Title: Carbonate-extracted integral membrane proteins of adult mouse kidney (rows 1–218 of 1747)

Total membranes from adult mouse kidney were treated with sodium carbonate at pH 11 to enrich integral membrane proteins. These were solubilized, run briefly on a gel, digested with trypsin and analysed by LC-MS/MS. The study compared calcium pumps and exchangers across organs.

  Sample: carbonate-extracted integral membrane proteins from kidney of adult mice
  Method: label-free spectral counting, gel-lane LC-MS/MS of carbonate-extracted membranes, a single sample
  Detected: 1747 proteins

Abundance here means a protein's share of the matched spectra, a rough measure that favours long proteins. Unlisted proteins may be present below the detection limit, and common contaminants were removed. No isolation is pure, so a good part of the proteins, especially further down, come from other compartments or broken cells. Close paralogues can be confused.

gene	accession	protein	amount (%)	usual_location
Atp1a1	Q8VDN2	Sodium/potassium-transporting ATPase subunit alpha-1	1.6	cell membrane and basolateral cell membrane
Lrp2	A2ARV4	Low-density lipoprotein receptor-related protein 2	1.2	apical cell membrane and endosome lumen
Slc27a2	O35488	Long-chain fatty acid transport protein 2	0.85	endoplasmic reticulum and peroxisome
Vdac1	Q60932	Non-selective voltage-gated ion channel VDAC1	0.64	mitochondrion and cell membrane
Slc25a4	P48962	ADP/ATP translocase 1	0.63	mitochondrion and membrane
Sptan1	P16546	Spectrin alpha chain, non-erythrocytic 1	0.63	cytoplasm and cytoskeleton
Slc25a5	P51881	ADP/ATP translocase 2	0.63	mitochondrion and membrane
Anpep	P97449	Aminopeptidase N	0.59	cell membrane
Cyp4b1	Q64462	Cytochrome P450 4B1	0.56	endoplasmic reticulum and microsome membrane
Sptbn1	Q62261	Spectrin beta chain, non-erythrocytic 1	0.53	cytoplasm and cytoskeleton
Actb	P60710	Actin, cytoplasmic 1	0.52	cytoplasm and cytoskeleton
Cubn	Q9JLB4	Cubilin	0.5	apical cell membrane and cell membrane
Pdzk1	Q9JIL4	Na(+)/H(+) exchange regulatory cofactor NHE-RF3	0.47	membrane and cell membrane
Immt	Q8CAQ8	MICOS complex subunit Mic60	0.47	mitochondrion
Myh9	Q8VDD5	Myosin-9	0.42	cytoplasm and cytoskeleton
Nnt	Q61941	NAD(P) transhydrogenase, mitochondrial	0.41	mitochondrion
Myo7b	Q99MZ6	Unconventional myosin-VIIb	0.4	cytoplasm and cytoskeleton
Ndufs1	Q91VD9	NADH-ubiquinone oxidoreductase 75 kDa subunit, mitochondrial	0.4	mitochondrion
Slc4a4	O88343	Electrogenic sodium bicarbonate cotransporter 1	0.38	basolateral cell membrane and cell membrane
Slc25a3	Q8VEM8	Solute carrier family 25 member 3	0.37	mitochondrion
Atp6v1a	P50516	V-type proton ATPase catalytic subunit A	0.35	cytoplasm and cytosol
Cltc	Q68FD5	Clathrin heavy chain 1	0.35	cytoplasmic vesicle membrane and membrane
Slc3a1	Q91WV7	Amino acid transporter heavy chain SLC3A1	0.34	cell membrane and apical cell membrane
Myo6	Q64331	Unconventional myosin-VI	0.34	Golgi and nucleus
Mep1a	P28825	Meprin A subunit alpha	0.33	membrane
Ndufs2	Q91WD5	NADH dehydrogenase [ubiquinone] iron-sulfur protein 2, mitochondrial	0.33	mitochondrion
Uqcrc1	Q9CZ13	Cytochrome b-c1 complex subunit 1, mitochondrial	0.33	mitochondrion
Vil1	Q62468	Villin-1	0.32	cytoplasm and cytoskeleton
Por	P37040	NADPH--cytochrome P450 reductase	0.31	endoplasmic reticulum
Ugt1a7	Q6ZQM8	UDP-glucuronosyltransferase 1A7	0.3	endoplasmic reticulum
Atp11a	P98197	Phospholipid-transporting ATPase IH	0.3	cell membrane and early endosome
Ugt3a2	Q8JZZ0	UDP-glucuronosyltransferase 3A2	0.3	membrane
Enpep	P16406	Glutamyl aminopeptidase	0.3	cell membrane
Abcd3	P55096	ATP-binding cassette sub-family D member 3	0.29	peroxisome
Atp5f1b	P56480	ATP synthase F(1) complex catalytic subunit beta, mitochondrial	0.28	mitochondrion
Canx	P35564	Calnexin	0.28	endoplasmic reticulum and mitochondrion
Hspa5	P20029	Endoplasmic reticulum chaperone BiP	0.28	endoplasmic reticulum and melanosome
Atp5pb	Q9CQQ7	ATP synthase peripheral stalk subunit b, mitochondrial	0.27	mitochondrion
Atp5f1a	Q03265	ATP synthase F(1) complex subunit alpha, mitochondrial	0.27	mitochondrion and cell membrane
Opa1	P58281	Dynamin-like GTPase OPA1, mitochondrial	0.27	mitochondrion
Abcc2	Q8VI47	ATP-binding cassette sub-family C member 2	0.27	apical cell membrane
Uqcrc2	Q9DB77	Cytochrome b-c1 complex subunit 2, mitochondrial	0.27	mitochondrion
Dnajc13	D4AFX7	DnaJ heat shock protein family (Hsp40) member C13	0.27	
Msn	P26041	Moesin	0.26	cell membrane and cytoplasm
Atp6v1b2	P62814	V-type proton ATPase subunit B, brain isoform	0.26	apical cell membrane and melanosome
Atp1b1	P14094	Sodium/potassium-transporting ATPase subunit beta-1	0.26	cell membrane and apical cell membrane
Atp6v0a4	Q920R6	V-type proton ATPase 116 kDa subunit a 4	0.26	apical cell membrane and basolateral cell membrane
Ezr	P26040	Ezrin	0.26	apical cell membrane and cell projection
Ggt1	Q60928	Glutathione hydrolase 1 proenzyme	0.26	cell membrane
Slc12a1	P55014	Solute carrier family 12 member 1	0.26	apical cell membrane
Etfdh	Q921G7	Electron transfer flavoprotein-ubiquinone oxidoreductase, mitochondrial	0.25	mitochondrion
Cpt1a	P97742	Carnitine O-palmitoyltransferase 1, liver isoform	0.25	mitochondrion
Aifm1	Q9Z0X1	Apoptosis-inducing factor 1, mitochondrial	0.25	mitochondrion and cytoplasm
Hspa8	P63017	Heat shock cognate 71 kDa protein	0.25	cytoplasm and melanosome
Acsl1	P41216	Long-chain-fatty-acid--CoA ligase 1	0.24	mitochondrion and peroxisome
Mep1b	Q61847	Meprin A subunit beta	0.24	cell membrane and secreted
Itpr1	P11881	Inositol 1,4,5-trisphosphate-gated calcium channel ITPR1	0.24	endoplasmic reticulum and cytoplasmic vesicle
Gpd2	Q64521	Glycerol-3-phosphate dehydrogenase, mitochondrial	0.24	mitochondrion
Cyp2j5	O54749	Cytochrome P450 2J5	0.24	endoplasmic reticulum and microsome membrane
Abcg2	Q7TMS5	Broad substrate specificity ATP-binding cassette transporter ABCG2	0.23	cell membrane and apical cell membrane
Slc25a12	Q8BH59	Electrogenic aspartate/glutamate antiporter SLC25A12, mitochondrial	0.23	mitochondrion
Ace	P09470	Angiotensin-converting enzyme	0.23	cell membrane and cytoplasm
Mtco2	P00405	Cytochrome c oxidase subunit 2	0.22	mitochondrion
Mgam	A0A571BF69	Sucrase-isomaltase, intestinal	0.22	
Cdh16	O88338	Cadherin-16	0.22	cell membrane
Ndufv1	Q91YT0	NADH dehydrogenase [ubiquinone] flavoprotein 1, mitochondrial	0.22	mitochondrion
Slc25a13	Q9QXX4	Electrogenic aspartate/glutamate antiporter SLC25A13, mitochondrial	0.22	mitochondrion
Nomo1	Q6GQT9	BOS complex subunit NOMO1	0.22	endoplasmic reticulum
Glg1	Q61543	Golgi apparatus protein 1	0.21	cell membrane and Golgi
Atp2a2	O55143	Sarcoplasmic/endoplasmic reticulum calcium ATPase 2	0.21	endoplasmic reticulum and sarcoplasmic reticulum membrane
Ehhadh	Q9DBM2	Peroxisomal bifunctional enzyme	0.21	peroxisome
Chdh	Q8BJ64	Choline dehydrogenase, mitochondrial	0.21	mitochondrion
Rdx	P26043	Radixin	0.21	cell membrane and cytoplasm
Rpn1	Q91YQ5	Dolichyl-diphosphooligosaccharide--protein glycosyltransferase subunit 1	0.2	endoplasmic reticulum
Fmo1	P50285	Flavin-containing monooxygenase 1	0.2	endoplasmic reticulum
Nherf1	P70441	Na(+)/H(+) exchange regulatory cofactor NHE-RF1	0.2	cytoplasm and apical cell membrane
Letm1	Q9Z2I0	Mitochondrial proton/calcium exchanger protein	0.2	mitochondrion
Mme	Q61391	Neprilysin	0.2	cell membrane
Folh1	O35409	Glutamate carboxypeptidase 2	0.2	cell membrane
Myo1c	Q9WTI7	Unconventional myosin-Ic	0.2	cytoplasm and nucleus
Pc	Q05920	Pyruvate carboxylase, mitochondrial	0.2	mitochondrion
Slc12a3	P59158	Solute carrier family 12 member 3	0.2	cell membrane and apical cell membrane
Ndufa9	Q9DC69	NADH dehydrogenase [ubiquinone] 1 alpha subcomplex subunit 9, mitochondrial	0.19	mitochondrion
Atp6v1h	Q8BVE3	V-type proton ATPase subunit H	0.19	cytoplasmic vesicle and clathrin-coated vesicle membrane
Emc1	Q8C7X2	ER membrane protein complex subunit 1	0.19	endoplasmic reticulum
P4hb	P09103	Protein disulfide-isomerase	0.19	endoplasmic reticulum and melanosome
Ogdh	Q60597	2-oxoglutarate dehydrogenase complex component E1	0.19	mitochondrion and nucleus
Alpl	P09242	Alkaline phosphatase, tissue-nonspecific isozyme	0.19	cell membrane and extracellular vesicle membrane
Tubb4b	P68372	Tubulin beta-4B chain	0.19	cytoplasm and cytoskeleton
Mtarc2	Q922Q1	Mitochondrial amidoxime reducing component 2	0.19	mitochondrion and peroxisome
Pdia3	P27773	Protein disulfide-isomerase A3	0.19	endoplasmic reticulum and melanosome
Hsp90b1	P08113	Endoplasmin	0.18	endoplasmic reticulum and sarcoplasmic reticulum lumen
Hk1	P17710	Hexokinase-1	0.18	mitochondrion and cytoplasm
Slc4a1	P04919	Band 3 anion transport protein	0.17	cell membrane and basolateral cell membrane
Ces1f	Q91WU0	Carboxylesterase 1F	0.17	lipid droplet and cytoplasm
Alb	P07724	Albumin	0.17	secreted
Cyp2e1	Q05421	Cytochrome P450 2E1	0.17	endoplasmic reticulum and microsome membrane
Plxnb2	B2RXS4	Plexin-B2	0.17	cell membrane
Phb2	O35129	Prohibitin-2	0.17	mitochondrion and cytoplasm
Afg3l2	Q8JZQ2	Mitochondrial inner membrane m-AAA protease component AFG3L2	0.17	mitochondrion
Cox4i1	P19783	Cytochrome c oxidase subunit 4 isoform 1, mitochondrial	0.17	mitochondrion
Cyp2a4	P15392	Cytochrome P450 2A4	0.17	endoplasmic reticulum and microsome membrane
Cyb5r3	Q9DCN2	NADH-cytochrome b5 reductase 3	0.17	endoplasmic reticulum and mitochondrion
Slco1a1	Q9QXZ6	Solute carrier organic anion transporter family member 1A1	0.17	basolateral cell membrane
Slc22a12	Q8CFZ5	Solute carrier family 22 member 12	0.17	apical cell membrane
Cyc1	Q9D0M3	Cytochrome c1, heme protein, mitochondrial	0.16	mitochondrion
Man2a1	P27046	Alpha-mannosidase 2	0.16	Golgi
Ces1d	Q8VCT4	Carboxylesterase 1D	0.16	endoplasmic reticulum and cytoplasm
Ndufa10	Q99LC3	NADH dehydrogenase [ubiquinone] 1 alpha subcomplex subunit 10, mitochondrial	0.16	mitochondrion
Atp6v1c1	Q9Z1G3	V-type proton ATPase subunit C 1	0.16	cytoplasmic vesicle and secretory vesicle
Aldh3a2	P47740	Aldehyde dehydrogenase family 3 member A2	0.16	membrane and microsome membrane
Sdha	Q8K2B3	Succinate dehydrogenase [ubiquinone] flavoprotein subunit, mitochondrial	0.16	mitochondrion
Sacm1l	Q9EP69	Phosphatidylinositol-3-phosphatase SAC1	0.16	endoplasmic reticulum and Golgi
Atad3a	Q925I1	ATPase family AAA domain-containing protein 3A	0.16	mitochondrion
Cox5b	P19536	Cytochrome c oxidase subunit 5B, mitochondrial	0.16	mitochondrion
Hspa9	P38647	Stress-70 protein, mitochondrial	0.16	mitochondrion and nucleus
Ass1	P16460	Argininosuccinate synthase	0.16	cytoplasm and cytosol
Lactb	Q9EP89	Serine beta-lactamase-like protein LACTB, mitochondrial	0.16	mitochondrion
Slc25a10	Q9QZD8	Mitochondrial dicarboxylate carrier	0.15	mitochondrion
Prodh	Q9WU79	Proline dehydrogenase 1, mitochondrial	0.15	mitochondrion
Rpn2	Q9DBG6	Dolichyl-diphosphooligosaccharide--protein glycosyltransferase subunit 2	0.15	endoplasmic reticulum
Fmo2	Q8K2I3	Dimethylaniline monooxygenase [N-oxide-forming] 2	0.15	microsome membrane and endoplasmic reticulum
Samm50	Q8BGH2	Sorting and assembly machinery component 50 homolog	0.15	mitochondrion and cytoplasm
Dpp4	P28843	Dipeptidyl peptidase 4	0.15	secreted and cell membrane
Calr	P14211	Calreticulin	0.15	endoplasmic reticulum and cytoplasm
Ndufs3	Q9DCT2	NADH dehydrogenase [ubiquinone] iron-sulfur protein 3, mitochondrial	0.15	mitochondrion
Apmap	Q9D7N9	Adipocyte plasma membrane-associated protein	0.14	membrane
Susd2	Q9DBX3	Sushi domain-containing protein 2	0.14	cell membrane
Glud1	P26443	Glutamate dehydrogenase 1, mitochondrial	0.14	mitochondrion and endoplasmic reticulum
Slc22a6	Q8VC69	Solute carrier family 22 member 6	0.14	basolateral cell membrane and basal cell membrane
Sfxn1	Q99JR1	Sideroflexin-1	0.14	mitochondrion
Ganab	Q8BHN3	Neutral alpha-glucosidase AB	0.14	endoplasmic reticulum and Golgi
Slc25a11	Q9CR62	Mitochondrial 2-oxoglutarate/malate carrier protein	0.14	mitochondrion
Gk	Q64516	Glycerol kinase	0.14	mitochondrion and nucleus
Vdac2	Q60930	Non-selective voltage-gated ion channel VDAC2	0.14	mitochondrion and membrane
Acaa2	Q8BWT1	3-ketoacyl-CoA thiolase, mitochondrial	0.14	mitochondrion
Uqcrb	Q9D855	Cytochrome b-c1 complex subunit 7	0.14	mitochondrion
Fmo5	P97872	Flavin-containing monooxygenase 5	0.14	microsome membrane and endoplasmic reticulum
Phb1	P67778	Prohibitin 1	0.14	mitochondrion and nucleus
Slc3a2	P10852	Amino acid transporter heavy chain SLC3A2	0.14	apical cell membrane and cell membrane
Sqor	Q9R112	Sulfide:quinone oxidoreductase, mitochondrial	0.13	mitochondrion
Atp6v1e1	P50518	V-type proton ATPase subunit E 1	0.13	apical cell membrane and cytoplasmic vesicle
Cgnl1	Q6AW69	Cingulin-like protein 1	0.13	cell junction and tight junction
Cisd1	Q91WS0	CDGSH iron-sulfur domain-containing protein 1	0.13	mitochondrion
Igf2r	Q07113	Cation-independent mannose-6-phosphate receptor	0.13	Golgi and endosome membrane
Atp5pd	Q9DCX2	ATP synthase peripheral stalk subunit d, mitochondrial	0.13	mitochondrion
Hsd17b11	Q9EQ06	Estradiol 17-beta-dehydrogenase 11	0.13	endoplasmic reticulum and lipid droplet
Pls1	Q3V0K9	Plastin-1	0.13	cytoplasm and cell projection
Acsm2	Q8K0L3	Acyl-coenzyme A synthetase ACSM2, mitochondrial	0.13	mitochondrion
Erlin2	Q8BFZ9	Erlin-2	0.13	endoplasmic reticulum
Uqcrfs1	Q9CR68	Cytochrome b-c1 complex subunit Rieske, mitochondrial	0.13	mitochondrion
Vcp	Q01853	Transitional endoplasmic reticulum ATPase	0.13	cytoplasm and cytosol
Slc5a2	Q923I7	Sodium/glucose cotransporter 2	0.13	apical cell membrane
Dpep1	P31428	Dipeptidase 1	0.13	apical cell membrane and cell projection
Col6a3	E9PWQ3	Collagen alpha-3(VI) chain	0.13	
Abcb7	Q61102	Iron-sulfur clusters transporter ABCB7, mitochondrial	0.13	mitochondrion
Actn4	P57780	Alpha-actinin-4	0.13	nucleus and cytoplasm
Idh2	P54071	Isocitrate dehydrogenase [NADP], mitochondrial	0.13	mitochondrion
Aldh1l1	Q8R0Y6	Cytosolic 10-formyltetrahydrofolate dehydrogenase	0.12	cytoplasm and cytosol
Acad9	Q8JZN5	Complex I assembly factor ACAD9, mitochondrial	0.12	mitochondrion
Nceh1	Q8BLF1	Neutral cholesterol ester hydrolase 1	0.12	cell membrane and microsome
Tuba1b	P05213	Tubulin alpha-1B chain	0.12	cytoplasm and cytoskeleton
Atp13a1	Q9EPE9	Endoplasmic reticulum transmembrane helix translocase	0.12	endoplasmic reticulum
Ace2	Q8R0I0	Angiotensin-converting enzyme 2	0.12	secreted and cell membrane
Kmo	Q91WN4	Kynurenine 3-monooxygenase	0.12	mitochondrion
Enpp3	Q6DYE8	Ectonucleotide pyrophosphatase/phosphodiesterase family member 3	0.12	cell membrane and apical cell membrane
Ugt3a1	Q3UP75	UDP-glucuronosyltransferase 3A1	0.12	membrane
Aadac	Q99PG0	Arylacetamide deacetylase	0.12	endoplasmic reticulum and microsome membrane
Rab14	Q91V41	Ras-related protein Rab-14	0.12	recycling endosome and early endosome membrane
Vwa8	Q8CC88	von Willebrand factor A domain-containing protein 8	0.12	mitochondrion
Ndufb9	Q9CQJ8	NADH dehydrogenase [ubiquinone] 1 beta subcomplex subunit 9	0.12	mitochondrion
Itga6	Q61739	Integrin alpha-6	0.12	cell membrane
Dync1h1	Q9JHU4	Cytoplasmic dynein 1 heavy chain 1	0.12	cytoplasm and cytoskeleton
Bcap31	Q61335	B-cell receptor-associated protein 31	0.12	endoplasmic reticulum
Ndufb6	Q3UIU2	NADH dehydrogenase [ubiquinone] 1 beta subcomplex subunit 6	0.12	mitochondrion
Fasn	P19096	Fatty acid synthase	0.12	cytoplasm and melanosome
Gapdh	P16858	Glyceraldehyde-3-phosphate dehydrogenase	0.12	cytoplasm and cytosol
Hyou1	Q9JKR6	Hypoxia up-regulated protein 1	0.12	endoplasmic reticulum
Apool	Q78IK4	MICOS complex subunit Mic27	0.12	mitochondrion
Aldob	Q91Y97	Fructose-bisphosphate aldolase B	0.12	cytoplasm and cytosol
Atp6v0d1	P51863	V-type proton ATPase subunit d 1	0.11	membrane and lysosome
Atp6v0a1	Q9Z1G4	V-type proton ATPase 116 kDa subunit a 1	0.11	cytoplasmic vesicle and clathrin-coated vesicle membrane
Ephx1	Q9D379	Epoxide hydrolase 1	0.11	microsome membrane and endoplasmic reticulum
Aco2	Q99KI0	Aconitate hydratase, mitochondrial	0.11	mitochondrion
Cyp7b1	Q60991	Cytochrome P450 7B1	0.11	endoplasmic reticulum and microsome membrane
Itgb1	P09055	Integrin beta-1	0.11	cell membrane and cell projection
Pm20d1	Q8C165	N-fatty-acyl-amino acid synthase/hydrolase PM20D1	0.11	secreted
Acadvl	P50544	Very long-chain specific acyl-CoA dehydrogenase, mitochondrial	0.11	mitochondrion
Slc34a1	Q60825	Sodium-dependent phosphate transport protein 2A	0.11	apical cell membrane and cell membrane
Cpt1b	Q924X2	Carnitine O-palmitoyltransferase 1, muscle isoform	0.11	mitochondrion
Cyp51a1	Q8K0C4	Lanosterol 14-alpha demethylase	0.11	endoplasmic reticulum and microsome membrane
Retsat	Q64FW2	All-trans-retinol 13,14-reductase	0.11	endoplasmic reticulum
Ctnna1	P26231	Catenin alpha-1	0.11	cytoplasm and cytoskeleton
Rab1a	P62821	Ras-related protein Rab-1A	0.11	Golgi and endoplasmic reticulum
Gnai2	P08752	Guanine nucleotide-binding protein G(i) subunit alpha-2	0.11	cytoplasm and cytoskeleton
Mpc2	Q9D023	Mitochondrial pyruvate carrier 2	0.11	mitochondrion
Mlec	Q6ZQI3	Malectin	0.11	endoplasmic reticulum
Ncln	Q8VCM8	BOS complex subunit NCLN	0.11	endoplasmic reticulum
Clic4	Q9QYB1	Chloride intracellular channel protein 4	0.11	cytoplasm and cytoskeleton
Ctnnb1	Q02248	Catenin beta-1	0.11	cytoplasm and nucleus
Ehd1	Q9WVK4	EH domain-containing protein 1	0.11	recycling endosome membrane and early endosome membrane
Slc5a8	Q8BYF6	Sodium-coupled monocarboxylate transporter 1	0.11	apical cell membrane
Acox1	Q9R0H0	Peroxisomal acyl-coenzyme A oxidase 1	0.11	peroxisome
Osbpl8	B9EJ86	Oxysterol-binding protein-related protein 8	0.11	endoplasmic reticulum and nucleus
Hspd1	P63038	60 kDa heat shock protein, mitochondrial	0.11	mitochondrion
Ugt2b37	Q8VCN3	UDP-glucuronosyltransferase	0.11	
Aass	Q99K67	Alpha-aminoadipic semialdehyde synthase, mitochondrial	0.11	mitochondrion
Iqgap1	Q9JKF1	Ras GTPase-activating-like protein IQGAP1	0.1	cell membrane and nucleus
Cpt2	P52825	Carnitine O-palmitoyltransferase 2, mitochondrial	0.1	mitochondrion
Slc22a8	O88909	Organic anion transporter 3	0.1	basolateral cell membrane
Ddost	O54734	Dolichyl-diphosphooligosaccharide--protein glycosyltransferase 48 kDa subunit	0.1	endoplasmic reticulum
Slc23a1	Q9Z2J0	Solute carrier family 23 member 1	0.1	cell membrane
Cat	P24270	Catalase	0.1	peroxisome
Hadha	Q8BMS1	Trifunctional enzyme subunit alpha, mitochondrial	0.1	mitochondrion
Hbb-bs	A8DUK4	Beta-globin	0.1	
Got2	P05202	Aspartate aminotransferase, mitochondrial	0.1	mitochondrion and cell membrane
Rdh16	O54909	Retinol dehydrogenase 16	0.1	endoplasmic reticulum and microsome membrane
Mtch2	Q791V5	Mitochondrial carrier homolog 2	0.1	mitochondrion

Na+/K+-ATPase alpha-1 leads, consistent with the heavy sodium reabsorption of the tubules. The proximal tubule endocytic receptors megalin (Lrp2) and cubilin rank highly, along with brush-border enzymes. NKCC2 (Slc12a1) and uromodulin mark the thick ascending limb.